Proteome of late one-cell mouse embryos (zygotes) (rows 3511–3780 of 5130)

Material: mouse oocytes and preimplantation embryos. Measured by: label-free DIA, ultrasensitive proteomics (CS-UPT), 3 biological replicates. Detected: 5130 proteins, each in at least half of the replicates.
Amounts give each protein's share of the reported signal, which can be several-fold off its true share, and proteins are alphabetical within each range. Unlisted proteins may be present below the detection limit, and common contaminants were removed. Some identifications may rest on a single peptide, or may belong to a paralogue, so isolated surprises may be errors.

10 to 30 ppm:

| Gene | Accession | Description |
| --- | --- | --- |
| Aars2 | Q14CH7 | Alanine--tRNA ligase, mitochondrial |
| Abcb6 | Q9DC29 | ATP-binding cassette sub-family B member 6 |
| Acss2 | Q9QXG4 | Acetyl-coenzyme A synthetase, cytoplasmic |
| Agk | Q9ESW4 | Acylglycerol kinase, mitochondrial |
| Agpat5 | Q9D1E8 | 1-acyl-sn-glycerol-3-phosphate acyltransferase epsilon |
| Akt1s1 | Q9D1F4 | Proline-rich AKT1 substrate 1 |
| Ambra1 | A2AH22 | Activating molecule in BECN1-regulated autophagy protein 1 |
| Anapc10 | Q8K2H6 | Anaphase-promoting complex subunit 10 |
| Ankle2 | Q6P1H6 | Ankyrin repeat and LEM domain-containing protein 2 |
| Ankrd28 | Q505D1 | Serine/threonine-protein phosphatase 6 regulatory ankyrin repeat subunit A |
| Anks1a | P59672 | Ankyrin repeat and SAM domain-containing protein 1A |
| Ano6 | Q6P9J9 | Anoctamin-6 |
| Apex1 | P28352 | DNA repair nuclease/redox regulator APEX1 |
| Arhgef18 | Q6P9R4 | Rho guanine nucleotide exchange factor 18 |
| Armh3 | Q6PD19 | Armadillo-like helical domain-containing protein 3 |
| Atp13a3 | Q5XF89 | Polyamine-transporting ATPase 13A3 |
| Atp6v0a4 | Q920R6 | V-type proton ATPase 116 kDa subunit a 4 |
| Atp6v0c | P63082 | V-type proton ATPase 16 kDa proteolipid subunit c |
| Atpaf1 | Q811I0 | ATP synthase mitochondrial F1 complex assembly factor 1 |
| Auh | Q9JLZ3 | Methylglutaconyl-CoA hydratase, mitochondrial |
| Axl | Q00993 | Tyrosine-protein kinase receptor UFO |
| B3glct | Q8BHT6 | Beta-1,3-glucosyltransferase |
| Bcar1 | Q61140 | Breast cancer anti-estrogen resistance protein 1 |
| Bcl2l14 | Q9CPT0 | Apoptosis facilitator Bcl-2-like protein 14 |
| Bicd2 | Q921C5 | Protein bicaudal D homolog 2 |
| Birc3 | O08863 | Baculoviral IAP repeat-containing protein 3 |
| Bloc1s5 | Q8R015 | Biogenesis of lysosome-related organelles complex 1 subunit 5 |
| Bmi1 | P25916 | Polycomb complex protein BMI-1 |
| Bnip3l | Q9Z2F7 | BCL2/adenovirus E1B 19 kDa protein-interacting protein 3-like |
| Bsdc1 | Q80Y55 | BSD domain-containing protein 1 |
| Casp8 | O89110 | Caspase-8 |
| Cat | P24270 | Catalase |
| Ccdc93 | Q7TQK5 | Coiled-coil domain-containing protein 93 |
| Ccp110 | Q7TSH4 | Centriolar coiled-coil protein of 110 kDa |
| Cd36 | Q08857 | Platelet glycoprotein 4 |
| Cdc42se2 | Q8BGH7 | CDC42 small effector protein 2 |
| Cdkn2aip | Q8BI72 | CDKN2A-interacting protein |
| Ceacam2 | Q925P2 | Cell adhesion molecule CEACAM2 |
| Cep41 | Q99NF3 | Centrosomal protein of 41 kDa |
| Cfap36 | Q8C6E0 | Cilia- and flagella-associated protein 36 |
| Ciapin1 | Q8WTY4 | Anamorsin |
| Cks1b | P61025 | Cyclin-dependent kinases regulatory subunit 1 |
| Clp1 | Q99LI9 | Polyribonucleotide 5'-hydroxyl-kinase Clp1 |
| Cmas | Q99KK2 | N-acylneuraminate cytidylyltransferase |
| Cmtm4 | Q8CJ61 | CKLF-like MARVEL transmembrane domain-containing protein 4 |
| Coa7 | Q921H9 | Cytochrome c oxidase assembly factor 7 |
| Coq5 | Q9CXI0 | 2-methoxy-6-polyprenyl-1,4-benzoquinol methylase, mitochondrial |
| Cotl1 | Q9CQI6 | Coactosin-like protein |
| Cpsf6 | Q6NVF9 | Cleavage and polyadenylation specificity factor subunit 6 |
| Cr1l | Q64735 | Complement component receptor 1-like protein |
| Cry1 | P97784 | Cryptochrome-1 |
| Ctdp1 | Q7TSG2 | RNA polymerase II subunit A C-terminal domain phosphatase |
| Cyth3 | O08967 | Cytohesin-3 |
| Dctd | Q8K2D6 | Deoxycytidylate deaminase |
| Ddx39a | Q8VDW0 | ATP-dependent RNA helicase DDX39A |
| Ddx59 | Q9DBN9 | Probable ATP-dependent RNA helicase DDX59 |
| Dennd3 | A2RT67 | DENN domain-containing protein 3 |
| Dhrs7b | Q99J47 | Dehydrogenase/reductase SDR family member 7B |
| Dhx57 | Q6P5D3 | Putative ATP-dependent RNA helicase DHX57 |
| Dipk2a | Q3USZ8 | Divergent protein kinase domain 2A |
| Dnajb6 | O54946 | DnaJ homolog subfamily B member 6 |
| Dnajc2 | P54103 | DnaJ homolog subfamily C member 2 |
| Dtd2 | Q8BHA3 | D-aminoacyl-tRNA deacylase 2 |
| Dusp7 | Q91Z46 | Dual specificity protein phosphatase 7 |
| Ech1 | O35459 | Delta(3,5)-Delta(2,4)-dienoyl-CoA isomerase, mitochondrial |
| Ehd2 | Q8BH64 | EH domain-containing protein 2 |
| Eipr1 | Q8K0G5 | EARP and GARP complex-interacting protein 1 |
| Elp1 | Q7TT37 | Elongator complex protein 1 |
| Elp2 | Q91WG4 | Elongator complex protein 2 |
| Emd | O08579 | Emerin |
| Enoph1 | Q8BGB7 | Enolase-phosphatase E1 |
| Erh | P84089 | Enhancer of rudimentary homolog |
| Ess2 | O70279 | Splicing factor ESS-2 homolog |
| Ewsr1 | Q61545 | RNA-binding protein EWS |
| Exoc7 | O35250 | Exocyst complex component 7 |
| Exoc8 | Q6PGF7 | Exocyst complex component 8 |
| Exosc5 | Q9CRA8 | Exosome complex component RRP46 |
| Exosc8 | Q9D753 | Exosome complex component RRP43 |
| Fam193a | Q8CGI1 | Protein FAM193A |
| Fam50a | Q9WV03 | Protein FAM50A |
| Fbxl4 | Q8BH70 | F-box/LRR-repeat protein 4 |
| Fbxo22 | Q78JE5 | F-box only protein 22 |
| Fbxo40 | P62932 | F-box only protein 40 |
| Fdps | Q920E5 | Farnesyl pyrophosphate synthase |
| Fkbp15 | Q6P9Q6 | FK506-binding protein 15 |
| Fxn | O35943 | Frataxin, mitochondrial |
| Gdpgp1 | Q3TLS3 | GDP-D-glucose phosphorylase 1 |
| Gigyf2 | Q6Y7W8 | GRB10-interacting GYF protein 2 |
| Gimap6 | Q8K349 | GTPase IMAP family member 6 |
| Gins1 | Q9CZ15 | DNA replication complex GINS protein PSF1 |
| Git2 | Q9JLQ2 | ARF GTPase-activating protein GIT2 |
| Gle1 | Q8R322 | mRNA export factor GLE1 |
| Gnpat | P98192 | Dihydroxyacetone phosphate acyltransferase |
| Gnpnat1 | Q9JK38 | Glucosamine 6-phosphate N-acetyltransferase |
| Golph3 | Q9CRA5 | Golgi phosphoprotein 3 |
| Gtpbp4 | Q99ME9 | GTP-binding protein 4 |
| Gzf1 | Q4VBD9 | GDNF-inducible zinc finger protein 1 |
| H2az1/H2az2 | P0C0S6 | Histone H2A.Z |
| Hdac10 | Q6P3E7 | Polyamine deacetylase HDAC10 |
| Heatr6 | Q6P1G0 | HEAT repeat-containing protein 6 |
| Helq | Q2VPA6 | Helicase POLQ-like |
| Herpud2 | Q9JJC9 | Homocysteine-responsive endoplasmic reticulum-resident ubiquitin-like domain member 2 protein |
| Hibch | Q8QZS1 | 3-hydroxyisobutyryl-CoA hydrolase, mitochondrial |
| Hk1 | P17710 | Hexokinase-1 |
| Hs1bp3 | Q3TC93 | HCLS1-binding protein 3 |
| Ifrd1 | P19182 | Interferon-related developmental regulator 1 |
| Inha | Q04997 | Inhibin alpha chain |
| Ipo4 | Q8VI75 | Importin-4 |
| Jak1 | P52332 | Tyrosine-protein kinase JAK1 |
| Jam3 | Q9D8B7 | Junctional adhesion molecule C |
| Jpt1 | P97825 | Jupiter microtubule associated homolog 1 |
| Leo1 | Q5XJE5 | RNA polymerase-associated protein LEO1 |
| Lipt1 | Q8VCM4 | Lipoyl amidotransferase LIPT1, mitochondrial |
| Lonp2 | Q9DBN5 | Lon protease homolog 2, peroxisomal |
| Lrrfip1 | Q3UZ39 | Leucine-rich repeat flightless-interacting protein 1 |
| Lsg1 | Q3UM18 | Large subunit GTPase 1 homolog |
| Ltbp1 | Q8CG19 | Latent-transforming growth factor beta-binding protein 1 |
| Luc7l2 | Q7TNC4 | Putative RNA-binding protein Luc7-like 2 |
| Lzts1 | P60853 | Leucine zipper putative tumor suppressor 1 |
| Macrod1 | Q922B1 | ADP-ribose glycohydrolase MACROD1 |
| Mad2l1bp | Q9DCX1 | MAD2L1-binding protein |
| Man2a1 | P27046 | Alpha-mannosidase 2 |
| Map3k4 | O08648 | Mitogen-activated protein kinase kinase kinase 4 |
| Map3k5 | O35099 | Mitogen-activated protein kinase kinase kinase 5 |
| Map4k2 | Q61161 | Mitogen-activated protein kinase kinase kinase kinase 2 |
| Mapk8ip3 | Q9ESN9 | C-Jun-amino-terminal kinase-interacting protein 3 |
| Mapkap1 | Q8BKH7 | Target of rapamycin complex 2 subunit MAPKAP1 |
| Marf1 | Q8BJ34 | Meiosis regulator and mRNA stability factor 1 |
| Med17 | Q8VCD5 | Mediator of RNA polymerase II transcription subunit 17 |
| Med29 | Q9DB91 | Mediator of RNA polymerase II transcription subunit 29 |
| Mfap1a/Mfap1b | C0HKD8 | Microfibrillar-associated protein 1A |
| Mier2 | Q3U3N0 | Mesoderm induction early response protein 2 |
| Mix23 | Q8R3Q6 | Protein MIX23 |
| Mlh1 | Q9JK91 | DNA mismatch repair protein Mlh1 |
| Mlycd | Q99J39 | Malonyl-CoA decarboxylase, mitochondrial |
| Mmut | P16332 | Methylmalonyl-CoA mutase, mitochondrial |
| Mrpl15 | Q9CPR5 | Large ribosomal subunit protein uL15m |
| Mrpl18 | Q9CQL5 | Large ribosomal subunit protein uL18m |
| Mrpl24 | Q9CQ06 | Large ribosomal subunit protein uL24m |
| Mrpl28 | Q9D1B9 | Large ribosomal subunit protein bL28m |
| Mrpl3 | Q99N95 | Large ribosomal subunit protein uL3m |
| Mrpl41 | Q9CQN7 | Large ribosomal subunit protein mL41 |
| Mrpl45 | Q9D0Q7 | Large ribosomal subunit protein mL45 |
| Mrpl51 | Q9CPY1 | Large ribosomal subunit protein mL51 |
| Mrpl55 | Q9CZ83 | Large ribosomal subunit protein mL55 |
| Mrps26 | Q80ZS3 | Small ribosomal subunit protein mS26 |
| Mrps33 | Q9D2R8 | Small ribosomal subunit protein mS33 |
| Ms4a1 | P19437 | B-lymphocyte antigen CD20 |
| Mtcl2 | E1U8D0 | Microtubule cross-linking factor 2 |
| N4bp1 | Q6A037 | NEDD4-binding protein 1 |
| Nat10 | Q8K224 | RNA cytidine acetyltransferase |
| Ndel1 | Q9ERR1 | Nuclear distribution protein nudE-like 1 |
| Ndufa11 | Q9D8B4 | NADH dehydrogenase [ubiquinone] 1 alpha subcomplex subunit 11 |
| Ndufaf3 | Q9JKL4 | NADH dehydrogenase [ubiquinone] 1 alpha subcomplex assembly factor 3 |
| Nedd1 | P33215 | Protein NEDD1 |
| Nol9 | Q3TZX8 | Polynucleotide 5'-hydroxyl-kinase NOL9 |
| Nop53 | Q8BK35 | Ribosome biogenesis protein NOP53 |
| Nop58 | Q6DFW4 | Nucleolar protein 58 |
| Ntan1 | Q64311 | Protein N-terminal asparagine amidohydrolase |
| Nudcd1 | Q6PIP5 | NudC domain-containing protein 1 |
| Nudcd3 | Q8R1N4 | NudC domain-containing protein 3 |
| Nudt21 | Q9CQF3 | Cleavage and polyadenylation specificity factor subunit 5 |
| Ocrl | Q6NVF0 | Inositol polyphosphate 5-phosphatase OCRL |
| Orc2 | Q60862 | Origin recognition complex subunit 2 |
| Orc6 | Q9WUJ8 | Origin recognition complex subunit 6 |
| Osbpl10 | S4R1M9 | Oxysterol-binding protein-related protein 10 |
| Otub2 | Q9CQX0 | Ubiquitin thioesterase OTUB2 |
| Otud4 | B2RRE7 | OTU domain-containing protein 4 |
| P01670 | P01670 | Ig kappa chain V-III region PC 6684 |
| Pabpn1 | Q8CCS6 | Polyadenylate-binding protein 2 |
| Palld | Q9ET54 | Palladin |
| Pcyt2 | Q922E4 | Ethanolamine-phosphate cytidylyltransferase |
| Pdcd6 | P12815 | Programmed cell death protein 6 |
| Pdk1 | Q8BFP9 | [Pyruvate dehydrogenase (acetyl-transferring)] kinase isozyme 1, mitochondrial |
| Pdlim5 | Q8CI51 | PDZ and LIM domain protein 5 |
| Pfdn5 | Q9WU28 | Prefoldin subunit 5 |
| Pgbd5 | D3YZI9 | PiggyBac transposable element-derived protein 5 |
| Pigo | Q9JJI6 | GPI ethanolamine phosphate transferase 3, catalytic subunit |
| Pip5k1a | P70182 | Phosphatidylinositol 4-phosphate 5-kinase type-1 alpha |
| Piwil2 | Q8CDG1 | Piwi-like protein 2 |
| Plekhg3 | Q4VAC9 | Pleckstrin homology domain-containing family G member 3 |
| Pmf1 | Q9CPV5 | Polyamine-modulated factor 1 |
| Pnma5 | Q5DTT8 | Paraneoplastic antigen-like protein 5 |
| Pnp | P23492 | Purine nucleoside phosphorylase |
| Pnpla6 | Q3TRM4 | Patatin-like phospholipase domain-containing protein 6 |
| Pold3 | Q9EQ28 | DNA polymerase delta subunit 3 |
| Ppp2r2a | Q6P1F6 | Serine/threonine-protein phosphatase 2A 55 kDa regulatory subunit B alpha isoform |
| Ppt2 | O35448 | Lysosomal thioesterase PPT2 |
| Prmt1 | Q9JIF0 | Protein arginine N-methyltransferase 1 |
| Psmb8 | P28063 | Proteasome subunit beta type-8 |
| Pspc1 | Q8R326 | Paraspeckle component 1 |
| Pstk | Q8BP74 | L-seryl-tRNA(Sec) kinase |
| Pura | P42669 | Transcriptional activator protein Pur-alpha |
| R3hdm4 | Q4VBF2 | R3H domain-containing protein 4 |
| Rab3a | P63011 | Ras-related protein Rab-3A |
| Rab3il1 | Q8VDV3 | Guanine nucleotide exchange factor for Rab-3A |
| Rabep1 | O35551 | Rab GTPase-binding effector protein 1 |
| Rbm12b2 | Q66JV4 | RNA-binding protein 12B-B |
| Rbpms2 | Q8VC52 | RNA-binding protein with multiple splicing 2 |
| Rfc1 | P35601 | Replication factor C subunit 1 |
| Rfc5 | Q9D0F6 | Replication factor C subunit 5 |
| Riok3 | Q9DBU3 | Serine/threonine-protein kinase RIO3 |
| Rlim | Q9WTV7 | E3 ubiquitin-protein ligase RLIM |
| Rnf111 | Q99ML9 | E3 ubiquitin-protein ligase Arkadia |
| Rnf213 | E9Q555 | E3 ubiquitin-protein ligase RNF213 |
| Rnf214 | Q8BFU3 | RING finger protein 214 |
| Rnf216 | P58283 | E3 ubiquitin-protein ligase RNF216 |
| Rps6kb1 | Q8BSK8 | Ribosomal protein S6 kinase beta-1 |
| Rrp36 | Q3UFY0 | Ribosomal RNA processing protein 36 homolog |
| Rtn4 | Q99P72 | Reticulon-4 |
| Sar1b | Q9CQC9 | Small COPII coat GTPase SAR1B |
| Sbf1 | Q6ZPE2 | Myotubularin-related protein 5 |
| Sclt1 | G5E861 | Sodium channel and clathrin linker 1 |
| Sdhd | Q9CXV1 | Succinate dehydrogenase [ubiquinone] cytochrome b small subunit, mitochondrial |
| Slc16a10 | Q3U9N9 | Monocarboxylate transporter 10 |
| Slc25a14 | Q9Z2B2 | Brain mitochondrial carrier protein 1 |
| Slc4a7 | Q8BTY2 | Sodium bicarbonate cotransporter 3 |
| Sltm | Q8CH25 | SAFB-like transcription modulator |
| Smarcb1 | Q9Z0H3 | SWI/SNF-related matrix-associated actin-dependent regulator of chromatin subfamily B member 1 |
| Smc6 | Q924W5 | Structural maintenance of chromosomes protein 6 |
| Snrpf | P62307 | Small nuclear ribonucleoprotein F |
| Snw1 | Q9CSN1 | SNW domain-containing protein 1 |
| Snx2 | Q9CWK8 | Sorting nexin-2 |
| Son | Q9QX47 | Protein SON |
| Stk4 | Q9JI11 | Serine/threonine-protein kinase 4 |
| Strbp | Q91WM1 | Spermatid perinuclear RNA-binding protein |
| Stx4 | P70452 | Syntaxin-4 |
| Stxbp3 | Q60770 | Syntaxin-binding protein 3 |
| Supt4h1a/Supt4h1b | P63271 | Transcription elongation factor SPT4-A |
| Synrg | Q5SV85 | Synergin gamma |
| Taf5 | Q8C092 | Transcription initiation factor TFIID subunit 5 |
| Taf8 | Q9EQH4 | Transcription initiation factor TFIID subunit 8 |
| Taok1 | Q5F2E8 | Serine/threonine-protein kinase TAO1 |
| Tbc1d13 | Q8R3D1 | TBC1 domain family member 13 |
| Tbc1d8 | Q9Z1A9 | TBC1 domain family member 8 |
| Tbk1 | Q9WUN2 | Serine/threonine-protein kinase TBK1 |
| Tesk2 | Q8VCT9 | Dual specificity testis-specific protein kinase 2 |
| Tex10 | Q3URQ0 | Testis-expressed protein 10 |
| Tfe3 | Q64092 | Transcription factor E3 |
| Thoc2 | B1AZI6 | THO complex subunit 2 |
| Thyn1 | Q91YJ3 | Thymocyte nuclear protein 1 |
| Tinf2 | Q9QXG9 | TERF1-interacting nuclear factor 2 |
| Tmem263 | Q9DAM7 | Transmembrane protein 263 |
| Tmx3 | Q8BXZ1 | Protein disulfide-isomerase TMX3 |
| Tnip1 | Q9WUU8 | TNFAIP3-interacting protein 1 |
| Trappc10 | Q3TLI0 | Trafficking protein particle complex subunit 10 |
| Trappc12 | Q8K2L8 | Trafficking protein particle complex subunit 12 |
| Trmt10c | Q3UFY8 | tRNA methyltransferase 10 homolog C |
| Tsc22d4 | Q9EQN3 | TSC22 domain family protein 4 |
| Tspan6 | O70401 | Tetraspanin-6 |
| Ttc39c | Q8VE09 | Tetratricopeptide repeat protein 39C |
| Ttn | A2ASS6 | Titin |
| Tubal3 | Q3UX10 | Tubulin alpha chain-like 3 |
| Txndc11 | Q8K2W3 | Thioredoxin domain-containing protein 11 |
| Txnrd3 | Q99MD6 | Thioredoxin reductase 3 |
| Ubp1 | Q811S7 | Upstream-binding protein 1 |
| Usp24 | B1AY13 | Ubiquitin carboxyl-terminal hydrolase 24 |
| Utp18 | Q5SSI6 | U3 small nucleolar RNA-associated protein 18 homolog |
| Vasp | P70460 | Vasodilator-stimulated phosphoprotein |
| Washc3 | Q9CR27 | WASH complex subunit 3 |
| Wdr44 | Q6NVE8 | WD repeat-containing protein 44 |
| Wdr45b | Q9CR39 | WD repeat domain phosphoinositide-interacting protein 3 |
| Wwox | Q91WL8 | WW domain-containing oxidoreductase |
| Xpo4 | Q9ESJ0 | Exportin-4 |
| Znf106 | O88466 | Zinc finger protein 106 |
| Znf296 | E9Q6W4 | Zinc finger protein 296 |
| Znf316 | Q6PGE4 | Zinc finger protein 316 |
| Znf598 | Q80YR4 | E3 ubiquitin-protein ligase ZNF598 |
| Znf830 | Q8R1N0 | Zinc finger protein 830 |
| Zzef1 | Q5SSH7 | Zinc finger ZZ-type and EF-hand domain-containing protein 1 |